PP_0296 Glycine betaine/L-proline ABC transporter, periplasmic binding protein, Pseudomonas putida [Q88R38]

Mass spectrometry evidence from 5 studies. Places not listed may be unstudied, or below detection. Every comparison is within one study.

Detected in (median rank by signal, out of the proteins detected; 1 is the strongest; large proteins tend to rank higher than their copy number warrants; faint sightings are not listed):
- cultured cells; #620 of 1800 (5 studies, 450 to 1100)

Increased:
- fleQ deletion vs parent strain, in engineered Pseudomonas putida KT2440 strain 2162 cells: 1.5x (n=4)
- gacA deletion vs parent strain, in engineered Pseudomonas putida KT2440 strain 2162 cells: 2.2x (n=4)
- 2 g/L isoprenol vs glucose, in Pseudomonas putida KT2440 wild-type cells carrying plasmid pTE518: 1.9x (n=2)

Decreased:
- CRISPRi of PP_0813, PP_1769, PP_4189 vs control strain, in Pseudomonas putida KT2440 isoprenol-producing CRISPRi strains: 2.7x (n=3)